**ELAVL1 ELAV-like protein in Bos taurus**

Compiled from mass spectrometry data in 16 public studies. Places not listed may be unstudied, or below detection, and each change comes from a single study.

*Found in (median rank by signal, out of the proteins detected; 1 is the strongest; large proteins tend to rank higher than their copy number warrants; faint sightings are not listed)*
- myoblasts — rank 470 of 4800 (1 study)
- MDBK cells — rank 550 of 3100 (1 study)
- cumulus cells — rank 480 of 2100 (1 study)
- MDBK cells (Bos taurus with Caprine alphaherpesvirus 1) — rank 610 of 3100 (1 study)
- corpus luteum — rank 540 of 1700 (1 study)
- granulosa cells — rank 850 of 4100 (1 study)
- anterior pituitary — rank 890 of 3800 (1 study)
- kidney — rank 1100 of 5200 (1 study)
- rumen epithelium — rank 850 of 3000 (1 study)
- testis — rank 1100 of 4400 (1 study)
- 4-6 cell embryo — rank 720 of 1600 (1 study)
- blastocyst — rank 980 of 2200 (2 studies, 660 to 1300)
- arcuate nucleus — rank 1400 of 4300 (1 study)
- endometrial epithelial cells — rank 880 of 1700 (1 study)
- submandibular gland — rank 1200 of 3100 (1 study)
- embryo — rank 940 of 1700 (1 study)
- 8-12 cell embryo — rank 980 of 1600 (1 study)

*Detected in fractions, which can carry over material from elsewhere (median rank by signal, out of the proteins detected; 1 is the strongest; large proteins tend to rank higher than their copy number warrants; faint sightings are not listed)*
- endometrium, decellularized extracellular matrix — rank 500 of 1900 (1 study)
- ovarian medulla, decellularized extracellular matrix — rank 640 of 2200 (1 study)